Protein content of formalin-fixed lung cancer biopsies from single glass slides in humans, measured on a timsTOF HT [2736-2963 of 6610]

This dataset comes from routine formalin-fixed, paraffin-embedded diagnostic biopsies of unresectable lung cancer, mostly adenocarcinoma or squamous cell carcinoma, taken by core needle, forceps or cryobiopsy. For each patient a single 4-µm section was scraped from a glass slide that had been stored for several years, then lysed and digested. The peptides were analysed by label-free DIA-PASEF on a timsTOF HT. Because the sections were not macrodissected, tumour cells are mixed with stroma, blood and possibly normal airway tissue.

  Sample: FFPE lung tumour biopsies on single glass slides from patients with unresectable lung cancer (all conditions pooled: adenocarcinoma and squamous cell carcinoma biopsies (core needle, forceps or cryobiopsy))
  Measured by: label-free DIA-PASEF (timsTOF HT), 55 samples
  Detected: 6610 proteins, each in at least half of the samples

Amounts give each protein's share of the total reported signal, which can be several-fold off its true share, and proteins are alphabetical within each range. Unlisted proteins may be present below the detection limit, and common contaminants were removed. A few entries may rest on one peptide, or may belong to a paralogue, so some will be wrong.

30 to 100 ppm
  AP2-associated protein kinase 1 (AAK1)
  ATP-binding cassette sub-family F member 3 (ABCF3)
  Lysophosphatidylserine lipase ABHD12 (ABHD12)
  Active breakpoint cluster region-related protein (ABR)
  Ferroptosis suppressor protein 1 (AIFM2)
  A-kinase anchor protein 13 (AKAP13)
  RAC-alpha serine/threonine-protein kinase (AKT1)
  Mitochondrial 10-formyltetrahydrofolate dehydrogenase (ALDH1L2)
  Apolipoprotein B receptor (APOBR)
  Rho GTPase-activating protein 45 (ARHGAP45)
  Rho guanine nucleotide exchange factor 7 (ARHGEF7)
  ADP-ribosylation factor-like protein 2 (ARL2)
  ADP-ribosylation factor-like protein 8A (ARL8A)
  Damage-control phosphatase ARMT1 (ARMT1)
  cAMP-regulated phosphoprotein 19 (ARPP19)
  Arrestin-C (ARR3)
  Outer mitochondrial transmembrane helix translocase (ATAD1)
  V-type proton ATPase subunit H (ATP6V1H)
  B-cell lymphoma 3 protein (BCL3)
  Biogenesis of lysosome-related organelles complex 1 subunit 1 (BLOC1S1)
  Ribosome biogenesis protein BOP1 (BOP1)
  UPF0764 protein C16orf89 (C16orf89)
  CD2 antigen cytoplasmic tail-binding protein 2 (CD2BP2)
  Cadherin-13 (CDH13)
  Cadherin-3 (CDH3)
  Cadherin-5 (CDH5)
  CCAAT/enhancer-binding protein zeta (CEBPZ)
  CDGSH iron-sulfur domain-containing protein 1 (CISD1)
  Tetranectin (CLEC3B)
  Chloride intracellular channel protein 2 (CLIC2)
  Carboxymethylenebutenolidase homolog (CMBL)
  CCR4-NOT transcription complex subunit 2 (CNOT2)
  Conserved oligomeric Golgi complex subunit 3 (COG3)
  COMM domain-containing protein 4 (COMMD4)
  Cleavage and polyadenylation specificity factor subunit 3 (CPSF3)
  C-reactive protein (CRP)
  Beta-catenin-like protein 1 (CTNNBL1)
  RNA polymerase-associated protein CTR9 homolog (CTR9)
  Plasma membrane ascorbate-dependent reductase CYBRD1 (CYBRD1)
  Cytoglobin (CYGB)
  Cytochrome P450 20A1 (CYP20A1)
  DCN1-like protein 1 (DCUN1D1)
  Probable ATP-dependent RNA helicase DDX47 (DDX47)
  Differentially expressed in FDCP 6 homolog (DEF6)
  Density-regulated protein (DENR)
  Derlin-1 (DERL1)
  Dehydrogenase/reductase SDR family member 1 (DHRS1)
  Exosome complex exonuclease RRP44 (DIS3)
  DnaJ homolog subfamily B member 2 (DNAJB2)
  DnaJ homolog subfamily C member 10 (DNAJC10)
  DnaJ homolog subfamily C member 7 (DNAJC7)
  Dynamin-1 (DNM1)
  Docking protein 3 (DOK3)
  2-(3-amino-3-carboxypropyl)histidine synthase subunit 1 (DPH1)
  Epidermal growth factor receptor (EGFR)
  Peroxisomal bifunctional enzyme (EHHADH)
  Engulfment and cell motility protein 2 (ELMO2)
  ELMO domain-containing protein 2 (ELMOD2)
  Elongin-C (ELOC)
  ER membrane protein complex subunit 10 (EMC10)
  Epsin-2 (EPN2)
  Endoplasmic reticulum lectin 1 (ERLEC1)
  Exocyst complex component 8 (EXOC8)
  Exosome complex component RRP4 (EXOSC2)
  Coagulation factor X (F10)
  Protein FAM3C (FAM3C)
  High affinity immunoglobulin gamma Fc receptor I (FCGR1A)
  Four and a half LIM domains protein 3 (FHL3)
  Pre-mRNA 3'-end-processing factor FIP1 (FIP1L1)
  FK506-binding protein 15 (FKBP15)
  Plasma alpha-L-fucosidase (FUCA2)
  Alpha-(1,6)-fucosyltransferase (FUT8)
  ARF GTPase-activating protein GIT2 (GIT2)
  Guanine nucleotide-binding protein G(o) subunit alpha (GNAO1)
  Guanine nucleotide-binding protein-like 3 (GNL3)
  Glypican-1 (GPC1)
  Glyoxylate reductase/hydroxypyruvate reductase (GRHPR)
  Beta-adrenergic receptor kinase 1 (GRK2)
  G protein-coupled receptor kinase 6 (GRK6)
  Glutamate-rich WD repeat-containing protein 1 (GRWD1)
  Glutathione S-transferase Mu 2 (GSTM2)
  General transcription factor 3C polypeptide 3 (GTF3C3)
  General transcription factor 3C polypeptide 4 (GTF3C4)
  HIG1 domain family member 2A, mitochondrial (HIGD2A)
  HLA class I histocompatibility antigen, alpha chain F (HLA-F)
  Protein Hook homolog 3 (HOOK3)
  Inactive hydroxysteroid dehydrogenase-like protein 1 (HSDL1)
  Hydroxysteroid dehydrogenase-like protein 2 (HSDL2)
  Insulin-degrading enzyme (IDE)
  Isopentenyl-diphosphate Delta-isomerase 1 (IDI1)
  Intraflagellar transport protein 25 homolog (IFT25)
  Immunoglobulin kappa variable 4-1 (IGKV4-1)
  2-hydroxyacyl-CoA lyase 2 (ILVBL)
  Interferon regulatory factor 2-binding protein 2 (IRF2BP2)
  Inositol-3-phosphate synthase 1 (ISYNA1)
  Inter-alpha-trypsin inhibitor heavy chain H3 (ITIH3)
  Inositol 1,4,5-trisphosphate-gated calcium channel ITPR1 (ITPR1)
  BTB/POZ domain-containing protein KCTD14 (KCTD14)
  Kynurenine--oxoglutarate transaminase 3 (KYAT3)
  Endoribonuclease LACTB2 (LACTB2)
  La-related protein 1 (LARP1)
  La-related protein 4 (LARP4)
  LIM and calponin homology domains-containing protein 1 (LIMCH1)
  Lysophosphatidylcholine acyltransferase 1 (LPCAT1)
  Leucine-rich repeat and calponin homology domain-containing protein 4 (LRCH4)
  Large subunit GTPase 1 homolog (LSG1)
  U6 snRNA-associated Sm-like protein LSm8 (LSM8)
  Dolichyl-diphosphooligosaccharide--protein glycosyltransferase subunit MAGT1 (MAGT1)
  Dual specificity mitogen-activated protein kinase kinase 1 (MAP2K1)
  Multiple coagulation factor deficiency protein 2 (MCFD2)
  Methionine aminopeptidase 1 (METAP1)
  N(6)-adenosine-methyltransferase catalytic subunit METTL3 (METTL3)
  Microfibrillar-associated protein 2 (MFAP2)
  Microfibril-associated glycoprotein 4 (MFAP4)
  Calcium uptake protein 1, mitochondrial (MICU1)
  Migration and invasion enhancer 1 (MIEN1)
  Stromelysin-2 (MMP10)
  MMS19 nucleotide excision repair protein homolog (MMS19)
  Large ribosomal subunit protein uL10m (MRPL10)
  Large ribosomal subunit protein uL13m (MRPL13)
  Large ribosomal subunit protein bL19m (MRPL19)
  Small ribosomal subunit protein uS10m (MRPS10)
  Small ribosomal subunit protein uS3m (MRPS24)
  Matrix-remodeling-associated protein 5 (MXRA5)
  NAD kinase 2, mitochondrial (NADK2)
  F-box only protein 50 (NCCRP1)
  NADH dehydrogenase [ubiquinone] 1 alpha subcomplex subunit 11 (NDUFA11)
  NADH dehydrogenase [ubiquinone] 1 beta subcomplex subunit 3 (NDUFB3)
  NADH dehydrogenase [ubiquinone] 1 subunit C2 (NDUFC2)
  Nuclear factor NF-kappa-B p100 subunit (NFKB2)
  Na(+)/H(+) exchange regulatory cofactor NHE-RF2 (NHERF2)
  NHS-like protein 3 (NHSL3)
  NK-tumor recognition protein (NKTR)
  Nucleolar protein 16 (NOP16)
  5'-nucleotidase domain-containing protein 1 (NT5DC1)
  5'-nucleotidase (NT5E)
  Diphosphoinositol polyphosphate phosphohydrolase 2 (NUDT4)
  Protein numb homolog (NUMB)
  Nuclear pore complex protein Nup50 (NUP50)
  Nucleoporin p58/p45 (NUP58)
  Olfactomedin-like protein 1 (OLFML1)
  Serine/threonine-protein kinase OSR1 (OXSR1)
  Protein mono-ADP-ribosyltransferase PARP14 (PARP14)
  Protein mono-ADP-ribosyltransferase PARP9 (PARP9)
  [Pyruvate dehydrogenase (acetyl-transferring)] kinase isozyme 1, mitochondrial (PDK1)
  PHD finger-like domain-containing protein 5A (PHF5A)
  Phosphorylase b kinase regulatory subunit beta (PHKB)
  Phosphatidylinositol 4-kinase beta (PI4KB)
  Polymeric immunoglobulin receptor (PIGR)
  Plakophilin-4 (PKP4)
  1-phosphatidylinositol 4,5-bisphosphate phosphodiesterase gamma-1 (PLCG1)
  Pleckstrin homology domain-containing family A member 5 (PLEKHA5)
  Pyridoxal phosphate homeostasis protein (PLPBP)
  Plastin-1 (PLS1)
  Plexin-B2 (PLXNB2)
  DNA-directed RNA polymerase II subunit RPB3 (POLR2C)
  Serine/threonine-protein phosphatase 2A 56 kDa regulatory subunit delta isoform (PPP2R5D)
  Serine/threonine-protein phosphatase 4 regulatory subunit 3B (PPP4R3B)
  Serine/threonine-protein phosphatase 6 regulatory subunit 3 (PPP6R3)
  Bone marrow proteoglycan (PRG2)
  Prostacyclin synthase (PTGIS)
  Prostaglandin reductase 2 (PTGR2)
  Pentraxin-related protein PTX3 (PTX3)
  Ras-related protein Rab-1A (RAB1A)
  Ras-related protein Rab-33A (RAB33A)
  member RAS oncogene family (RAB34)
  Geranylgeranyl transferase type-2 subunit alpha (RABGGTA)
  Rab-like protein 3 (RABL3)
  DNA repair protein RAD50 (RAD50)
  RalA-binding protein 1 (RALBP1)
  Histone-binding protein RBBP7 (RBBP7)
  RNA-binding protein 5 (RBM5)
  Retinol dehydrogenase 14 (RDH14)
  Replication factor C subunit 2 (RFC2)
  Receptor-interacting serine/threonine-protein kinase 1 (RIPK1)
  Ribonuclease P protein subunit p30 (RPP30)
  Ribosomal protein S6 kinase alpha-1 (RPS6KA1)
  Ribonucleoside-diphosphate reductase subunit M2 B (RRM2B)
  U3 small nucleolar RNA-interacting protein 2 (RRP9)
  Replication termination factor 2 (RTF2)
  RUN and FYVE domain-containing protein 1 (RUFY1)
  RWD domain-containing protein 1 (RWDD1)
  Nucleoporin SEH1 (SEH1L)
  Protein sel-1 homolog 1 (SEL1L)
  Antithrombin-III (SERPINC1)
  SH3 domain-containing kinase-binding protein 1 (SH3KBP1)
  Serine hydroxymethyltransferase, cytosolic (SHMT1)
  Tyrosine-protein phosphatase non-receptor type substrate 1 (SIRPA)
  Superkiller complex protein 3 (SKIC3)
  Long-chain fatty acid transport protein 3 (SLC27A3)
  Solute carrier family 2, facilitated glucose transporter member 3 (SLC2A3)
  Sorting nexin-27 (SNX27)
  Splicing regulatory glutamine/lysine-rich protein 1 (SREK1)
  Protein SSXT (SS18)
  Protein phosphatase Slingshot homolog 3 (SSH3)
  Signal transducing adapter molecule 1 (STAM)
  Stromal interaction molecule 1 (STIM1)
  Striatin-3 (STRN3)
  Striatin-4 (STRN4)
  SUN domain-containing protein 2 (SUN2)
  Surfeit locus protein 1 (SURF1)
  Small VCP/p97-interacting protein (SVIP)
  Thromboxane-A synthase (TBXAS1)
  Testis-expressed protein 264 (TEX264)
  Bax inhibitor 1 (TMBIM6)
  Porimin (TMEM123)
  Tumor necrosis factor alpha-induced protein 2 (TNFAIP2)
  Mitochondrial import receptor subunit TOM34 (TOMM34)
  Quinone oxidoreductase PIG3 (TP53I3)
  Trafficking protein particle complex subunit 9 (TRAPPC9)
  E3 ubiquitin-protein ligase TRIM21 (TRIM21)
  Tripartite motif-containing protein 26 (TRIM26)
  E3 ubiquitin-protein ligase TRIM47 (TRIM47)
  CCA tRNA nucleotidyltransferase 1, mitochondrial (TRNT1)
  Thioredoxin-like protein 4A (TXNL4A)
  TYRO protein tyrosine kinase-binding protein (TYROBP)
  Ubiquitin-protein ligase E3C (UBE3C)
  Ubiquitin-fold modifier-conjugating enzyme 1 (UFC1)
  Ubiquitin carboxyl-terminal hydrolase 15 (USP15)
  Vesicle-associated membrane protein 7 (VAMP7)
  Vesicle transport through interaction with t-SNAREs homolog 1B (VTI1B)
  von Willebrand factor A domain-containing protein 5A (VWA5A)
  von Willebrand factor A domain-containing protein 8 (VWA8)
  WASH complex subunit 2C (WASHC2C)
  WD repeat-containing protein 11 (WDR11)
  Ribosome biogenesis protein WDR12 (WDR12)
  Zinc finger CCCH domain-containing protein 14 (ZC3H14)
  Zinc finger protein 185 (ZNF185)